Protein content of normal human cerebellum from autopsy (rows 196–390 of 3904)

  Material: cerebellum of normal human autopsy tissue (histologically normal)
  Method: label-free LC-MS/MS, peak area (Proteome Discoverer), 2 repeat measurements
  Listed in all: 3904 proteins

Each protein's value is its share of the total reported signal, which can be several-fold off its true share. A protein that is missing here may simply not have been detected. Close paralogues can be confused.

symbol	accession	protein	amount (%)	detected_in
NSF	P46459	Vesicle-fusing ATPase	0.076	2/2
PPP2R1A	P30153	Serine/threonine-protein phosphatase 2A 65 kDa regulatory subunit A alpha isoform	0.075	2/2
DYNLL2	Q96FJ2	Dynein light chain 2, cytoplasmic	0.075	2/2
CNTN1	Q12860	Contactin-1	0.075	2/2
XPNPEP3	Q9NQH7	Xaa-Pro aminopeptidase 3	0.075	2/2
HSPE1	P61604	10 kDa heat shock protein, mitochondrial	0.074	2/2
HNRNPH2	P55795	Heterogeneous nuclear ribonucleoprotein H2	0.074	2/2
IGSF8	Q969P0	Immunoglobulin superfamily member 8	0.074	2/2
PCBP1	Q15365	Poly(rC)-binding protein 1	0.073	2/2
TUBB1	Q9H4B7	Tubulin beta-1 chain	0.073	2/2
PRRT2	Q7Z6L0	Proline-rich transmembrane protein 2	0.073	2/2
SYNGR1	O43759	Synaptogyrin-1	0.072	2/2
RAB35	Q15286	Ras-related protein Rab-35	0.072	2/2
VSNL1	P62760	Visinin-like protein 1	0.071	2/2
BASP1	P80723	Brain acid soluble protein 1	0.07	2/2
TPM3	P06753	Tropomyosin alpha-3 chain	0.07	2/2
TPM4	P67936	Tropomyosin alpha-4 chain	0.07	2/2
ATP5PD	O75947	ATP synthase peripheral stalk subunit d, mitochondrial	0.069	2/2
VDAC3	Q9Y277	Non-selective voltage-gated ion channel VDAC3	0.069	2/2
DNM2	P50570	Dynamin-2	0.069	2/2
COX5B	P10606	Cytochrome c oxidase subunit 5B, mitochondrial	0.069	2/2
CADM3	Q8N126	Cell adhesion molecule 3	0.068	2/2
CAMK2A	Q9UQM7	Calcium/calmodulin-dependent protein kinase type II subunit alpha	0.068	2/2
TPM1	P09493	Tropomyosin alpha-1 chain	0.068	2/2
TPM2	P07951	Tropomyosin beta chain	0.068	2/2
CBR3	O75828	Carbonyl reductase [NADPH] 3	0.067	2/2
RAB39B	Q96DA2	Ras-related protein Rab-39B	0.067	2/2
ALDH2	P05091	Aldehyde dehydrogenase, mitochondrial	0.067	2/2
YWHAH	Q04917	14-3-3 protein eta	0.067	2/2
RAB6B	Q9NRW1	Ras-related protein Rab-6B	0.067	2/2
VAMP2	P63027	Vesicle-associated membrane protein 2	0.067	2/2
RAB4A	P20338	Ras-related protein Rab-4A	0.067	2/2
DNM3	Q9UQ16	Dynamin-3	0.067	2/2
TUFM	P49411	Elongation factor Tu, mitochondrial	0.066	2/2
RAB4B	P61018	Ras-related protein Rab-4B	0.066	2/2
SUMO3	P55854	Small ubiquitin-related modifier 3	0.065	2/2
RAB6A	P20340	Ras-related protein Rab-6A	0.065	2/2
ATP5F1C	P36542	ATP synthase F(1) complex subunit gamma, mitochondrial	0.065	2/2
ATP4A	P20648	Potassium-transporting ATPase alpha chain 1	0.065	2/2
PCBP2	Q15366	Poly(rC)-binding protein 2	0.065	2/2
CS	O75390	Citrate synthase, mitochondrial	0.065	2/2
ATP1B2	P14415	Sodium/potassium-transporting ATPase subunit beta-2	0.064	2/2
UBA1	P22314	Ubiquitin-like modifier-activating enzyme 1	0.064	2/2
RAB37	Q96AX2	Ras-related protein Rab-37	0.064	2/2
YWHAB	P31946	14-3-3 protein beta/alpha	0.063	2/2
GNA13	Q14344	Guanine nucleotide-binding protein subunit alpha-13	0.063	2/2
SFPQ	P23246	Splicing factor, proline- and glutamine-rich	0.063	2/2
PFN1	P07737	Profilin-1	0.063	2/2
PRDX3	P30048	Thioredoxin-dependent peroxide reductase, mitochondrial	0.062	2/2
SNAP91	O60641	Clathrin coat assembly protein AP180	0.062	2/2
GNAL	P38405	Guanine nucleotide-binding protein G(olf) subunit alpha	0.062	2/2
IDH2	P48735	Isocitrate dehydrogenase [NADP], mitochondrial	0.062	2/2
HSPA9	P38646	Stress-70 protein, mitochondrial	0.061	2/2
DYNLL1	P63167	Dynein light chain 1, cytoplasmic	0.061	2/2
SCRN1	Q12765	Secernin-1	0.061	2/2
SYP	P08247	Synaptophysin	0.06	2/2
SH3GL2	Q99962	Endophilin-A1	0.059	2/2
RAN	P62826	GTP-binding nuclear protein Ran	0.058	2/2
STX2	P32856	Syntaxin-2	0.057	2/2
HNRNPC	P07910	Heterogeneous nuclear ribonucleoproteins C1/C2	0.057	2/2
LGALS1	P09382	Galectin-1	0.056	2/2
RAC1	P63000	Ras-related C3 botulinum toxin substrate 1	0.056	2/2
NDUFS1	P28331	NADH-ubiquinone oxidoreductase 75 kDa subunit, mitochondrial	0.055	2/2
HKDC1	Q2TB90	Hexokinase HKDC1	0.055	2/2
CLTCL1	P53675	Clathrin heavy chain 2	0.055	2/2
IDH3A	P50213	Isocitrate dehydrogenase [NAD] subunit alpha, mitochondrial	0.054	2/2
HSP90AB3P	Q58FF7	Putative heat shock protein HSP 90-beta-3	0.054	2/2
GLUL	P15104	Glutamine synthetase	0.054	2/2
CALB2	P22676	Calretinin	0.054	2/2
PURA	Q00577	Transcriptional activator protein Pur-alpha	0.054	2/2
ST13	P50502	Hsc70-interacting protein	0.054	2/2
SNCA	P37840	Alpha-synuclein	0.053	2/2
PICALM	Q13492	Phosphatidylinositol-binding clathrin assembly protein	0.053	2/2
DYNC1H1	Q14204	Cytoplasmic dynein 1 heavy chain 1	0.053	2/2
ATP6V1B2	P21281	V-type proton ATPase subunit B, brain isoform	0.053	2/2
PTGES3	Q15185	Prostaglandin E synthase 3	0.052	2/2
HINT1	P49773	Adenosine 5'-monophosphoramidase HINT1	0.052	2/2
SEPTIN14	Q6ZU15	Septin-14	0.052	1/2
KRT4	P19013	Keratin, type II cytoskeletal 4	0.052	2/2
KRT80	Q6KB66	Keratin, type II cytoskeletal 80	0.052	2/2
HNRNPA3	P51991	Heterogeneous nuclear ribonucleoprotein A3	0.051	2/2
SEPTIN6	Q14141	Septin-6	0.051	2/2
HSPB1	P04792	Heat shock protein beta-1	0.051	2/2
FH	P07954	Fumarate hydratase, mitochondrial	0.051	2/2
EPB41L3	Q9Y2J2	Band 4.1-like protein 3	0.05	2/2
H1-0	P07305	Histone H1.0	0.05	2/2
MARCKS	P29966	Myristoylated alanine-rich C-kinase substrate	0.05	2/2
LANCL1	O43813	Glutathione S-transferase LANCL1	0.05	2/2
PSD3	Q9NYI0	PH and SEC7 domain-containing protein 3	0.05	2/2
SYT1	P21579	Synaptotagmin-1	0.05	2/2
PRDX6	P30041	Peroxiredoxin-6	0.05	2/2
HNRNPD	Q14103	Heterogeneous nuclear ribonucleoprotein D0	0.049	2/2
NCALD	P61601	Neurocalcin-delta	0.049	2/2
SYN2	Q92777	Synapsin-2	0.049	2/2
RAC2	P15153	Ras-related C3 botulinum toxin substrate 2	0.049	2/2
CRYM	Q14894	Ketimine reductase mu-crystallin	0.048	2/2
ATP6V0D1	P61421	V-type proton ATPase subunit d 1	0.048	2/2
ATP5PB	P24539	ATP synthase peripheral stalk subunit b, mitochondrial	0.048	2/2
MATR3	P43243	Matrin-3	0.048	2/2
ATP6V0A1	Q93050	V-type proton ATPase 116 kDa subunit a 1	0.048	2/2
FBXO2	Q9UK22	F-box only protein 2	0.048	2/2
CSRP1	P21291	Cysteine and glycine-rich protein 1	0.048	2/2
ACAT1	P24752	Acetyl-CoA acetyltransferase, mitochondrial	0.047	2/2
TUBAL3	A6NHL2	Tubulin alpha chain-like 3	0.047	2/2
TKT	P29401	Transketolase	0.047	2/2
PPP3CA	Q08209	Protein phosphatase 3 catalytic subunit alpha	0.047	2/2
FGG	P02679	Fibrinogen gamma chain	0.046	2/2
ATP2B4	P23634	Plasma membrane calcium-transporting ATPase 4	0.046	2/2
ATP2B1	P20020	Plasma membrane calcium-transporting ATPase 1	0.046	2/2
CA8	P35219	Carbonic anhydrase-related protein	0.045	2/2
TALDO1	P37837	Transaldolase	0.045	2/2
ATP2B2	Q01814	Plasma membrane calcium-transporting ATPase 2	0.045	2/2
CRYAB	P02511	Alpha-crystallin B chain	0.045	2/2
COX4I1	P13073	Cytochrome c oxidase subunit 4 isoform 1, mitochondrial	0.045	2/2
FGB	P02675	Fibrinogen beta chain	0.045	2/2
NDUFS3	O75489	NADH dehydrogenase [ubiquinone] iron-sulfur protein 3, mitochondrial	0.045	2/2
HNRNPAB	Q99729	Heterogeneous nuclear ribonucleoprotein A/B	0.044	2/2
UBE2D2	P62837	Ubiquitin-conjugating enzyme E2 D2	0.044	2/2
HNRNPA1	P09651	Heterogeneous nuclear ribonucleoprotein A1	0.044	2/2
VCP	P55072	Transitional endoplasmic reticulum ATPase	0.044	2/2
FASN	P49327	Fatty acid synthase	0.044	2/2
DLAT	P10515	Dihydrolipoyllysine-residue acetyltransferase component of pyruvate dehydrogenase complex, mitochondrial	0.043	2/2
ALDH6A1	Q02252	Methylmalonate-semialdehyde/malonate-semialdehyde dehydrogenase [acylating], mitochondrial	0.043	2/2
NAPB	Q9H115	Beta-soluble NSF attachment protein	0.043	2/2
NFASC	O94856	Neurofascin	0.043	2/2
MAPK1	P28482	Mitogen-activated protein kinase 1	0.043	2/2
EEF1B2	P24534	Elongation factor 1-beta	0.043	2/2
RHOQ	P17081	Rho-related GTP-binding protein RhoQ	0.043	2/2
GAP43	P17677	Neuromodulin	0.043	2/2
ANP32A	P39687	Acidic leucine-rich nuclear phosphoprotein 32 family member A	0.043	2/2
ANXA5	P08758	Annexin A5	0.043	2/2
NPEPPS	P55786	Puromycin-sensitive aminopeptidase	0.042	2/2
PHB1	P35232	Prohibitin 1	0.042	2/2
ARHGDIA	P52565	Rho GDP-dissociation inhibitor 1	0.042	2/2
HNRNPM	P52272	Heterogeneous nuclear ribonucleoprotein M	0.042	2/2
SNCG	O76070	Gamma-synuclein	0.042	2/2
SH3GL1	Q99961	Endophilin-A2	0.042	2/2
PHB2	Q99623	Prohibitin-2	0.042	2/2
AP2A2	O94973	AP-2 complex subunit alpha-2	0.041	2/2
ABAT	P80404	4-aminobutyrate aminotransferase, mitochondrial	0.041	2/2
LMNB2	Q03252	Lamin-B2	0.041	2/2
SNCB	Q16143	Beta-synuclein	0.041	2/2
SLC25A12	O75746	Electrogenic aspartate/glutamate antiporter SLC25A12, mitochondrial	0.041	2/2
SLC25A11	Q02978	Mitochondrial 2-oxoglutarate/malate carrier protein	0.041	2/2
NDUFV1	P49821	NADH dehydrogenase [ubiquinone] flavoprotein 1, mitochondrial	0.041	2/2
GNA11	P29992	Guanine nucleotide-binding protein subunit alpha-11	0.04	2/2
HPCAL1	P37235	Hippocalcin-like protein 1	0.04	2/2
HP	P00738	Haptoglobin	0.04	2/2
MOG	Q16653	Myelin-oligodendrocyte glycoprotein	0.04	2/2
GPD2	P43304	Glycerol-3-phosphate dehydrogenase, mitochondrial	0.04	2/2
ADD1	P35611	Alpha-adducin	0.039	2/2
AKR1B1	P15121	Aldo-keto reductase family 1 member B1	0.039	2/2
CTSD	P07339	Cathepsin D	0.039	2/2
IGHG1	P01857	Immunoglobulin heavy constant gamma 1	0.039	2/2
SLC3A2	P08195	Amino acid transporter heavy chain SLC3A2	0.038	2/2
CNDP2	Q96KP4	Cytosolic non-specific dipeptidase	0.038	2/2
HPCA	P84074	Neuron-specific calcium-binding protein hippocalcin	0.038	2/2
EIF4A2	Q14240	Eukaryotic initiation factor 4A-II	0.038	2/2
HNRNPDL	O14979	Heterogeneous nuclear ribonucleoprotein D-like	0.038	2/2
RAC3	P60763	Ras-related C3 botulinum toxin substrate 3	0.038	2/2
SIRPA	P78324	Tyrosine-protein phosphatase non-receptor type substrate 1	0.038	2/2
TPPP	O94811	Tubulin polymerization-promoting protein	0.038	2/2
ITPR1	Q14643	Inositol 1,4,5-trisphosphate-gated calcium channel ITPR1	0.037	2/2
SFN	P31947	14-3-3 protein sigma	0.037	2/2
ATP2B3	Q16720	Plasma membrane calcium-transporting ATPase 3	0.037	2/2
HPR	P00739	Haptoglobin-related protein	0.037	2/2
PPP3CB	P16298	Serine/threonine-protein phosphatase 2B catalytic subunit beta isoform	0.037	2/2
UQCRFS1	P47985	Cytochrome b-c1 complex subunit Rieske, mitochondrial	0.037	2/2
FKBP2	P26885	Peptidyl-prolyl cis-trans isomerase FKBP2	0.037	2/2
SPTBN2	O15020	Spectrin beta chain, non-erythrocytic 2	0.037	2/2
NDUFA10	O95299	NADH dehydrogenase [ubiquinone] 1 alpha subcomplex subunit 10, mitochondrial	0.037	2/2
CD47	Q08722	Leukocyte surface antigen CD47	0.037	2/2
CANX	P27824	Calnexin	0.037	2/2
SLC12A5	Q9H2X9	Solute carrier family 12 member 5	0.037	2/2
ATP2A2	P16615	Sarcoplasmic/endoplasmic reticulum calcium ATPase 2	0.037	2/2
HNRNPR	O43390	Heterogeneous nuclear ribonucleoprotein R	0.036	2/2
SRI	P30626	Sorcin	0.036	2/2
AK1	P00568	Adenylate kinase isoenzyme 1	0.036	2/2
DDAH1	O94760	N(G),N(G)-dimethylarginine dimethylaminohydrolase 1	0.036	2/2
GPM6B	Q13491	Neuronal membrane glycoprotein M6-b	0.036	2/2
MYL6B	P14649	Myosin light chain 6B	0.036	2/2
NDUFA4	O00483	Cytochrome c oxidase subunit NDUFA4	0.036	2/2
GSN	P06396	Gelsolin	0.035	2/2
NAPA	P54920	Alpha-soluble NSF attachment protein	0.035	2/2
VAT1L	Q9HCJ6	Synaptic vesicle membrane protein VAT-1 homolog-like	0.035	2/2
L1CAM	P32004	Neural cell adhesion molecule L1	0.035	2/2
MAPK3	P27361	Mitogen-activated protein kinase 3	0.035	2/2
CA2	P00918	Carbonic anhydrase 2	0.035	2/2
PDHB	P11177	Pyruvate dehydrogenase E1 component subunit beta, mitochondrial	0.035	2/2
CD9	P21926	CD9 antigen	0.034	2/2
ANK2	Q01484	Ankyrin-2	0.034	2/2
SEPTIN8	Q92599	Septin-8	0.034	2/2
ATP5F1D	P30049	ATP synthase F(1) complex subunit delta, mitochondrial	0.034	2/2
MACROH2A2	Q9P0M6	Core histone macro-H2A.2	0.034	2/2
SUCLA2	Q9P2R7	Succinate--CoA ligase [ADP-forming] subunit beta, mitochondrial	0.034	2/2